# Zymomonas mobilis ispE, 4-diphosphocytidyl-2-C-methyl-D-erythritol kinase [Q9X3W5]

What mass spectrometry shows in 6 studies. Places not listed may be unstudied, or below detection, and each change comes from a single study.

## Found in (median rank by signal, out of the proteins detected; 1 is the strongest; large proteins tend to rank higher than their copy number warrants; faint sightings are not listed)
- cultured cells — #620 of 1500 (6 studies, 510 to 740)

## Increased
- sucrose-adapted growth vs glucose growth [extracellular fraction (culture supernatant) of Zymomonas mobilis ZM4 expressing Caulobacter crescentus glycosyl hydrolase GH3]: 1.7-fold (n=3)
- 0.15 M isobutanol vs untreated minimal medium [Zymomonas mobilis ZM4 cultures grown anaerobically]: 1.7-fold (n=4)